# Danio rerio eif2a Eukaryotic translation initiation factor 2A [Q4QRJ7]

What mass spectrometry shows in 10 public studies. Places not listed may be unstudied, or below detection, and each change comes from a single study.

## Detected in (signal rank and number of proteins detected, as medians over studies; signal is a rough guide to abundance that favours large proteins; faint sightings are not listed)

retina — no. 370 of 1300 (1 study)
PAC2 cells — no. 890 of 6400 (1 study)
liver — no. 1300 of 5200 (1 study)
sperm — no. 1300 of 4700 (1 study)
embryo — no. 1400 of 5700 (2 studies, 1300 to 1600)
larva — no. 1500 of 3700 (2 studies, 660 to 2400)
larval trunk — no. 2300 of 5700 (1 study)
ventricle — no. 2500 of 5000 (1 study)
atrium — no. 2900 of 5300 (1 study)